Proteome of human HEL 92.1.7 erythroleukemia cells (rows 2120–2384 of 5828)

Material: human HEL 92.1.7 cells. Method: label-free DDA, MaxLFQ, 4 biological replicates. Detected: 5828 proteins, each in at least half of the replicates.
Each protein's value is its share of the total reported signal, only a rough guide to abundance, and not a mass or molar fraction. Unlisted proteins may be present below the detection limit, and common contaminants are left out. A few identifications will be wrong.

2120. PGRMC2 Membrane-associated progesterone receptor component 2 | 58 ppm
2121. CEP170 Centrosomal protein of 170 kDa | 58 ppm
2122. GTF3C5 General transcription factor 3C polypeptide 5 | 58 ppm
2123. TACC1 Transforming acidic coiled-coil-containing protein 1 | 58 ppm
2124. CIAO1 Probable cytosolic iron-sulfur protein assembly protein CIAO1 | 58 ppm
2125. CUX1 Homeobox protein cut-like 1 | 58 ppm
2126. MYO9B Unconventional myosin-IXb | 58 ppm
2127. CUL5 Cullin-5 | 58 ppm
2128. MORC2 ATPase MORC2 | 58 ppm
2129. DOCK11 Dedicator of cytokinesis protein 11 | 58 ppm
2130. HAUS6 HAUS augmin-like complex subunit 6 | 58 ppm
2131. AFG2A ATPase family gene 2 protein homolog A | 58 ppm
2132. NDUFV2 NADH dehydrogenase [ubiquinone] flavoprotein 2, mitochondrial | 58 ppm
2133. MEPCE 7SK snRNA methylphosphate capping enzyme | 58 ppm
2134. GTPBP1 GTP-binding protein 1 | 58 ppm
2135. ZNF512 Zinc finger protein 512 | 58 ppm
2136. MAPKAPK3 MAP kinase-activated protein kinase 3 | 58 ppm
2137. GRIPAP1 GRIP1-associated protein 1 | 57 ppm
2138. SMPD4 Sphingomyelin phosphodiesterase 4 | 57 ppm
2139. GALNT2 Polypeptide N-acetylgalactosaminyltransferase 2 | 57 ppm
2140. PCID2 PCI domain-containing protein 2 | 57 ppm
2141. MTPAP Poly(A) RNA polymerase, mitochondrial | 57 ppm
2142. NUCB1 Nucleobindin-1 | 57 ppm
2143. PAPOLA Poly(A) polymerase alpha | 57 ppm
2144. NT5C2 Cytosolic purine 5'-nucleotidase | 57 ppm
2145. DDRGK1 DDRGK domain-containing protein 1 | 57 ppm
2146. CTSZ Cathepsin Z | 57 ppm
2147. VPS26A Vacuolar protein sorting-associated protein 26A | 57 ppm
2148. ATXN2 Ataxin-2 | 57 ppm
2149. UFD1 Ubiquitin recognition factor in ER-associated degradation protein 1 | 57 ppm
2150. SPCS3 Signal peptidase complex subunit 3 | 57 ppm
2151. ASMTL Probable bifunctional dTTP/UTP pyrophosphatase/methyltransferase protein | 57 ppm
2152. DCTPP1 dCTP pyrophosphatase 1 | 57 ppm
2153. TRMT1L tRNA (guanine(27)-N(2))-dimethyltransferase | 57 ppm
2154. KIFC1 Kinesin-like protein KIFC1 | 57 ppm
2155. NUP88 Nuclear pore complex protein Nup88 | 57 ppm
2156. DIS3L2 DIS3-like exonuclease 2 | 57 ppm
2157. PLOD1 Procollagen-lysine,2-oxoglutarate 5-dioxygenase 1 | 57 ppm
2158. GYG1 Glycogenin-1 | 56 ppm
2159. RPIA Ribose-5-phosphate isomerase | 56 ppm
2160. SPEN Msx2-interacting protein | 56 ppm
2161. TIMM9 Mitochondrial import inner membrane translocase subunit Tim9 | 56 ppm
2162. GSTK1 Glutathione S-transferase kappa 1 | 56 ppm
2163. COX7A2 Cytochrome c oxidase subunit 7A2, mitochondrial | 56 ppm
2164. EFL1 Elongation factor-like GTPase 1 | 56 ppm
2165. PPP4R3A Serine/threonine-protein phosphatase 4 regulatory subunit 3A | 56 ppm
2166. SNAP29 Synaptosomal-associated protein 29 | 56 ppm
2167. ABI1 Abl interactor 1 | 56 ppm
2168. PMVK Phosphomevalonate kinase | 56 ppm
2169. ZC3H14 Zinc finger CCCH domain-containing protein 14 | 56 ppm
2170. PPP1R10 Serine/threonine-protein phosphatase 1 regulatory subunit 10 | 56 ppm
2171. PROS1 Vitamin K-dependent protein S | 56 ppm
2172. TONSL Tonsoku-like protein | 56 ppm
2173. GEMIN4 Gem-associated protein 4 | 55 ppm
2174. KIF14 Kinesin-like protein KIF14 | 55 ppm
2175. OGFOD2 2-oxoglutarate and iron-dependent oxygenase domain-containing protein 2 | 55 ppm, detected in 2 of 4
2176. SLC25A22 Mitochondrial glutamate carrier 1 | 55 ppm
2177. ERLIN2 Erlin-2 | 55 ppm
2178. HMMR Hyaluronan mediated motility receptor | 55 ppm
2179. CNRIP1 CB1 cannabinoid receptor-interacting protein 1 | 55 ppm
2180. GNG8 Guanine nucleotide-binding protein G(I)/G(S)/G(O) subunit gamma-8 | 55 ppm
2181. PPP1CC Serine/threonine-protein phosphatase PP1-gamma catalytic subunit | 55 ppm
2182. ORC2 Origin recognition complex subunit 2 | 55 ppm
2183. TAPBP Tapasin | 55 ppm
2184. NAPG Gamma-soluble NSF attachment protein | 55 ppm
2185. PPIL4 Peptidyl-prolyl cis-trans isomerase-like 4 | 55 ppm
2186. SMARCB1 SWI/SNF-related matrix-associated actin-dependent regulator of chromatin subfamily B member 1 | 55 ppm
2187. MRPS9 Small ribosomal subunit protein uS9m | 55 ppm
2188. PPOX Protoporphyrinogen oxidase | 55 ppm
2189. ATP13A1 Endoplasmic reticulum transmembrane helix translocase | 55 ppm
2190. CHD1 Chromodomain-helicase-DNA-binding protein 1 | 55 ppm
2191. DPP7 Dipeptidyl peptidase 2 | 55 ppm
2192. DYNLRB1 Dynein light chain roadblock-type 1 | 55 ppm
2193. GIT2 ARF GTPase-activating protein GIT2 | 54 ppm
2194. DRAP1 Dr1-associated corepressor | 54 ppm
2195. CHCHD2/CHCHD2P9 Coiled-coil-helix-coiled-coil-helix domain-containing protein 2 | 54 ppm
2196. HLA-C HLA class I histocompatibility antigen, C alpha chain | 54 ppm
2197. ARHGEF7 Rho guanine nucleotide exchange factor 7 | 54 ppm
2198. NUP35 Nucleoporin NUP35 | 54 ppm
2199. ZNRD2 Protein ZNRD2 | 54 ppm
2200. TXNDC9 Thioredoxin domain-containing protein 9 | 54 ppm
2201. CD63 CD63 antigen | 54 ppm
2202. OBSL1 Obscurin-like protein 1 | 54 ppm
2203. PRPF38A Pre-mRNA-splicing factor 38A | 54 ppm
2204. PHKB Phosphorylase b kinase regulatory subunit beta | 54 ppm
2205. UTP3 Something about silencing protein 10 | 54 ppm
2206. NDUFA7 NADH dehydrogenase [ubiquinone] 1 alpha subcomplex subunit 7 | 54 ppm
2207. GMPPA Mannose-1-phosphate guanylyltransferase regulatory subunit alpha | 54 ppm
2208. ACSF2 Medium-chain acyl-CoA ligase ACSF2, mitochondrial | 54 ppm
2209. HEXA Beta-hexosaminidase subunit alpha | 54 ppm
2210. POLR1D DNA-directed RNA polymerases I and III subunit RPAC2 | 54 ppm
2211. ALDH1B1 Aldehyde dehydrogenase X, mitochondrial | 54 ppm
2212. UQCR10 Cytochrome b-c1 complex subunit 9 | 54 ppm
2213. MBD3 Methyl-CpG-binding domain protein 3 | 54 ppm
2214. OGA Protein O-GlcNAcase | 54 ppm
2215. EXOSC4 Exosome complex component RRP41 | 54 ppm
2216. RPS27L Ribosomal protein eS27-like | 54 ppm
2217. ASPH Aspartyl/asparaginyl beta-hydroxylase | 54 ppm
2218. CAVIN2 Caveolae-associated protein 2 | 54 ppm
2219. LZIC Protein LZIC | 54 ppm
2220. THOC6 THO complex subunit 6 | 54 ppm
2221. WDR74 WD repeat-containing protein 74 | 54 ppm
2222. PLCG2 1-phosphatidylinositol 4,5-bisphosphate phosphodiesterase gamma-2 | 54 ppm
2223. WDR44 WD repeat-containing protein 44 | 54 ppm
2224. BOD1L1 Biorientation of chromosomes in cell division protein 1-like 1 | 54 ppm
2225. INPPL1 Phosphatidylinositol 3,4,5-trisphosphate 5-phosphatase 2 | 54 ppm
2226. INF2 Inverted formin-2 | 54 ppm
2227. APMAP Adipocyte plasma membrane-associated protein | 54 ppm
2228. BCKDHA 2-oxoisovalerate dehydrogenase subunit alpha, mitochondrial | 53 ppm
2229. HSDL2 Hydroxysteroid dehydrogenase-like protein 2 | 53 ppm
2230. DDX51 ATP-dependent RNA helicase DDX51 | 53 ppm
2231. RAB18 Ras-related protein Rab-18 | 53 ppm
2232. UBE2L6 Ubiquitin/ISG15-conjugating enzyme E2 L6 | 53 ppm
2233. MCTS1 Malignant T-cell-amplified sequence 1 | 53 ppm
2234. NUDT4 Diphosphoinositol polyphosphate phosphohydrolase 2 | 53 ppm
2235. MCFD2 Multiple coagulation factor deficiency protein 2 | 53 ppm
2236. MIA2 Melanoma inhibitory activity protein 2 | 53 ppm
2237. POGZ Pogo transposable element with ZNF domain | 53 ppm
2238. CLIC2 Chloride intracellular channel protein 2 | 53 ppm
2239. PPIP5K2 Inositol hexakisphosphate and diphosphoinositol-pentakisphosphate kinase 2 | 53 ppm
2240. PRP4K Serine/threonine-protein kinase PRP4 homolog | 53 ppm
2241. SLC4A1AP Kanadaptin | 53 ppm
2242. DIDO1 Death-inducer obliterator 1 | 53 ppm
2243. CDK5RAP3 CDK5 regulatory subunit-associated protein 3 | 53 ppm
2244. NDUFB6 NADH dehydrogenase [ubiquinone] 1 beta subcomplex subunit 6 | 53 ppm
2245. BAZ2A Bromodomain adjacent to zinc finger domain protein 2A | 53 ppm
2246. GNA13 Guanine nucleotide-binding protein subunit alpha-13 | 53 ppm
2247. PRKAR2B cAMP-dependent protein kinase type II-beta regulatory subunit | 53 ppm
2248. PTGES2 Prostaglandin E synthase 2 | 53 ppm
2249. PTCD1 Pentatricopeptide repeat-containing protein 1, mitochondrial | 53 ppm
2250. DNAAF5 Dynein axonemal assembly factor 5 | 52 ppm
2251. PDCD6 Programmed cell death protein 6 | 52 ppm
2252. PPHLN1 Periphilin-1 | 52 ppm
2253. PPP1CB Serine/threonine-protein phosphatase PP1-beta catalytic subunit | 52 ppm
2254. OSTF1 Osteoclast-stimulating factor 1 | 52 ppm
2255. ADPRS ADP-ribosylhydrolase ARH3 | 52 ppm
2256. THNSL1 Threonine synthase-like 1 | 52 ppm
2257. PHF6 PHD finger protein 6 | 52 ppm
2258. PPP1R18 Phostensin | 52 ppm
2259. PTPA Serine/threonine-protein phosphatase 2A activator | 52 ppm
2260. GOLPH3 Golgi phosphoprotein 3 | 52 ppm
2261. PBDC1 Protein PBDC1 | 52 ppm
2262. MRPL39 Large ribosomal subunit protein mL39 | 52 ppm
2263. PNO1 RNA-binding protein PNO1 | 52 ppm
2264. TRIR Telomerase RNA component interacting RNase | 52 ppm
2265. ZCCHC8 Zinc finger CCHC domain-containing protein 8 | 52 ppm
2266. PIK3R4 Phosphoinositide 3-kinase regulatory subunit 4 | 52 ppm
2267. SCAF4 SR-related and CTD-associated factor 4 | 52 ppm
2268. ITGAV Integrin alpha-V | 52 ppm
2269. BRD2 Bromodomain-containing protein 2 | 52 ppm
2270. INTS3 Integrator complex subunit 3 | 52 ppm
2271. PELO Protein pelota homolog | 51 ppm
2272. COPS8 COP9 signalosome complex subunit 8 | 51 ppm
2273. MYO5A Unconventional myosin-Va | 51 ppm
2274. STXBP3 Syntaxin-binding protein 3 | 51 ppm
2275. CSTF2 Cleavage stimulation factor subunit 2 | 51 ppm
2276. PDE12 2',5'-phosphodiesterase 12 | 51 ppm
2277. ATL2 Atlastin-2 | 51 ppm
2278. IST1 IST1 homolog | 51 ppm
2279. AKAP9 A-kinase anchor protein 9 | 51 ppm
2280. MTA1 Metastasis-associated protein MTA1 | 51 ppm
2281. SDF2L1 Stromal cell-derived factor 2-like protein 1 | 51 ppm
2282. STAU2 Double-stranded RNA-binding protein Staufen homolog 2 | 51 ppm
2283. WTAP Pre-mRNA-splicing regulator WTAP | 51 ppm
2284. PSMB10 Proteasome subunit beta type-10 | 51 ppm
2285. UBE4B Ubiquitin conjugation factor E4 B | 51 ppm
2286. GOPC Golgi-associated PDZ and coiled-coil motif-containing protein | 51 ppm
2287. NARS2 Asparaginyl-tRNA synthetase | 51 ppm
2288. OXA1L Mitochondrial inner membrane protein OXA1L | 51 ppm
2289. MAD2L1 Mitotic spindle assembly checkpoint protein MAD2A | 51 ppm
2290. PCCB Propionyl-CoA carboxylase beta chain, mitochondrial | 51 ppm
2291. NUP58 Nucleoporin p58/p45 | 51 ppm
2292. SNX6 Sorting nexin-6 | 51 ppm
2293. LAMTOR5 Ragulator complex protein LAMTOR5 | 51 ppm
2294. PSMG2 Proteasome assembly chaperone 2 | 51 ppm
2295. BCAT2 Branched-chain-amino-acid aminotransferase, mitochondrial | 51 ppm
2296. MAIP1 m-AAA protease-interacting protein 1, mitochondrial | 51 ppm
2297. COPS6 COP9 signalosome complex subunit 6 | 51 ppm
2298. CHMP1A Charged multivesicular body protein 1a | 51 ppm
2299. PEF1 Peflin | 51 ppm
2300. COIL Coilin | 51 ppm
2301. CMTM5 CKLF-like MARVEL transmembrane domain-containing protein 5 | 50 ppm
2302. USP34 Ubiquitin carboxyl-terminal hydrolase 34 | 50 ppm
2303. FRYL Protein furry homolog-like | 50 ppm
2304. RPRD2 Regulation of nuclear pre-mRNA domain-containing protein 2 | 50 ppm
2305. ABCF3 ATP-binding cassette sub-family F member 3 | 50 ppm
2306. ETV6 Transcription factor ETV6 | 50 ppm
2307. WAC WW domain-containing adapter protein with coiled-coil | 50 ppm
2308. CDK2 Cyclin-dependent kinase 2 | 50 ppm
2309. HMOX2 Heme oxygenase 2 | 50 ppm
2310. EPB41L3 Band 4.1-like protein 3 | 50 ppm
2311. SH3GL1 Endophilin-A2 | 50 ppm
2312. TST Thiosulfate sulfurtransferase | 50 ppm
2313. PRPSAP2 Phosphoribosyl pyrophosphate synthase-associated protein 2 | 50 ppm
2314. METTL13 eEF1A lysine and N-terminal methyltransferase | 50 ppm
2315. PBK Lymphokine-activated killer T-cell-originated protein kinase | 50 ppm
2316. MAP3K7 Mitogen-activated protein kinase kinase kinase 7 | 50 ppm
2317. PRPS2 Ribose-phosphate pyrophosphokinase 2 | 50 ppm
2318. GOLGA2 Golgin subfamily A member 2 | 50 ppm
2319. ATP6V1H V-type proton ATPase subunit H | 49 ppm
2320. ZC3HC1 Zinc finger C3HC-type protein 1 | 49 ppm
2321. SNX27 Sorting nexin-27 | 49 ppm
2322. TRAPPC3 Trafficking protein particle complex subunit 3 | 49 ppm
2323. LEO1 RNA polymerase-associated protein LEO1 | 49 ppm
2324. EBP 3-beta-hydroxysteroid-Delta(8),Delta(7)-isomerase | 49 ppm
2325. KMT2C Histone-lysine N-methyltransferase 2C | 49 ppm, detected in 3 of 4
2326. FOXRED1 FAD-dependent oxidoreductase domain-containing protein 1 | 49 ppm
2327. GLYR1 Cytokine-like nuclear factor N-PAC | 49 ppm
2328. ISG15 Ubiquitin-like protein ISG15 | 49 ppm
2329. RANBP9 Ran-binding protein 9 | 49 ppm
2330. IMP4 U3 small nucleolar ribonucleoprotein protein IMP4 | 49 ppm
2331. DCAF1 DDB1- and CUL4-associated factor 1 | 49 ppm
2332. VPS11 Vacuolar protein sorting-associated protein 11 homolog | 49 ppm
2333. RASGRP2 RAS guanyl-releasing protein 2 | 49 ppm
2334. Mgu Uroporphyrinogen-III synthase | 49 ppm
2335. KMT2A Histone-lysine N-methyltransferase 2A | 49 ppm
2336. RELA RELA protein | 49 ppm
2337. MRPL44 Large ribosomal subunit protein mL44 | 49 ppm
2338. SMAD3 Mothers against decapentaplegic homolog 3 | 49 ppm
2339. COL18A1 Collagen alpha-1(XVIII) chain | 49 ppm
2340. USP8 Ubiquitin carboxyl-terminal hydrolase 8 | 49 ppm
2341. L2HGDH L-2-hydroxyglutarate dehydrogenase, mitochondrial | 49 ppm
2342. PRIM2 DNA primase large subunit | 49 ppm
2343. LSG1 Large subunit GTPase 1 homolog | 49 ppm
2344. PEX19/DCAF8 Peroxisomal biogenesis factor 19 | 49 ppm
2345. TUBGCP2 Gamma-tubulin complex component 2 | 49 ppm
2346. STRBP Spermatid perinuclear RNA-binding protein | 49 ppm
2347. DEF6 Differentially expressed in FDCP 6 homolog | 49 ppm
2348. PTMS Parathymosin | 49 ppm
2349. RNF2 E3 ubiquitin-protein ligase RING2 | 49 ppm
2350. ENY2 Transcription and mRNA export factor ENY2 | 49 ppm
2351. PRKAG1 5'-AMP-activated protein kinase subunit gamma-1 | 49 ppm
2352. ASF1B Histone chaperone ASF1B | 49 ppm
2353. ARMC6 Armadillo repeat-containing protein 6 | 49 ppm
2354. VPS13A Intermembrane lipid transfer protein VPS13A | 49 ppm
2355. PYGB Glycogen phosphorylase, brain form | 48 ppm
2356. TSPO Translocator protein | 48 ppm
2357. FNTA Protein farnesyltransferase/geranylgeranyltransferase type-1 subunit alpha | 48 ppm
2358. REPS1 RalBP1-associated Eps domain-containing protein 1 | 48 ppm
2359. SCRN1 Secernin-1 | 48 ppm
2360. RRP7A Ribosomal RNA-processing protein 7 homolog A | 48 ppm
2361. PPP2R5D Serine/threonine-protein phosphatase 2A 56 kDa regulatory subunit delta isoform | 48 ppm
2362. ECI1 Enoyl-CoA delta isomerase 1, mitochondrial | 48 ppm
2363. CRYZL1 Quinone oxidoreductase-like protein 1 | 48 ppm
2364. NDUFB7 NADH dehydrogenase [ubiquinone] 1 beta subcomplex subunit 7 | 48 ppm
2365. GNAQ Guanine nucleotide-binding protein G(q) subunit alpha | 48 ppm
2366. CCDC51 Mitochondrial potassium channel | 48 ppm
2367. SH3GLB2 Endophilin-B2 | 48 ppm
2368. PRKRA Interferon-inducible double-stranded RNA-dependent protein kinase activator A | 48 ppm
2369. NT5DC1 5'-nucleotidase domain-containing protein 1 | 48 ppm
2370. TRIP10 Cdc42-interacting protein 4 | 48 ppm
2371. ATP6V1G1 V-type proton ATPase subunit G 1 | 48 ppm
2372. SUGP2 SURP and G-patch domain-containing protein 2 | 48 ppm
2373. GNAS Guanine nucleotide-binding protein G(s) subunit alpha isoforms short | 48 ppm
2374. LARP7 La-related protein 7 | 48 ppm
2375. AGO2 Protein argonaute-2 | 48 ppm
2376. GCDH Glutaryl-CoA dehydrogenase, mitochondrial | 48 ppm
2377. NOL7 U3 small nucleolar RNA-associated protein NOL7 | 48 ppm
2378. LARS2 Leucine--tRNA ligase, mitochondrial | 48 ppm
2379. PTPN2 Tyrosine-protein phosphatase non-receptor type 2 | 48 ppm
2380. AKAP1 A-kinase anchor protein 1, mitochondrial | 48 ppm
2381. CBX1 Chromobox protein homolog 1 | 48 ppm
2382. ACOX1 Peroxisomal acyl-coenzyme A oxidase 1 | 48 ppm
2383. BCL2L13 Bcl-2-like protein 13 | 47 ppm
2384. TUBGCP3 Gamma-tubulin complex component 3 | 47 ppm